## Mus musculus Gm3839 (Glyceraldehyde-3-phosphate dehydrogenase)

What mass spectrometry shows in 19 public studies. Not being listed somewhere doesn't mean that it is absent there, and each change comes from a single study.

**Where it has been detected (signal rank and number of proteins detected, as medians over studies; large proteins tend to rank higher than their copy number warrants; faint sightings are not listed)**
ML-1 cells — rank 7 of 7100 (1 study)
thalamus — rank 8 of 8800 (1 study)
kidney (Mus musculus with Mouse kidney parvovirus) — rank 8 of 2100 (1 study)
muscle — rank 13 of 3500 (1 study)
dentate gyrus — rank 100 of 4700 (1 study)
right atrium — rank 470 of 5500 (1 study)
left atrium — rank 520 of 5500 (1 study)
lens fiber cells — rank 970 of 2300 (1 study)
bone marrow-derived macrophages — rank 2300 of 7200 (2 studies, 340 to 4200)
immortalized bone marrow-derived macrophages — rank 1700 of 3200 (2 studies, 1400 to 2000)
posterior presomitic mesoderm — rank 5000 of 7800 (1 study)
kidney — rank 5800 of 11000 (1 study)
somites — rank 5300 of 7800 (1 study)

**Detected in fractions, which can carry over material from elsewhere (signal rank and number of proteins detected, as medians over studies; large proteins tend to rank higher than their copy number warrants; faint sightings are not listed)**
MH-S cells, extracellular vesicles — rank 6 of 4300 (1 study)
heart left ventricle, soluble fraction — rank 7 of 3800 (1 study)
liver, post-nuclear supernatant — rank 8 of 3800 (1 study)
cultured cancer cell lines, extracellular vesicles — rank 26 of 1400 (1 study)
MC3T3-E1 cells, matrix vesicles — rank 94 of 1600 (1 study)
embryonic stem cells, nucleus — rank 170 of 3100 (1 study)

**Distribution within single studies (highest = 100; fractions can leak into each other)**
brain 100, kidney 60, liver 33

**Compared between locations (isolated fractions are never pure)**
kidney vs brain [Mus musculus]: 1.7-fold lower (n=2)
left atrium vs left ventricle [heart tissue of mice]: 1.9-fold lower (n=3)
liver vs brain [Mus musculus]: 3.1-fold lower (n=2)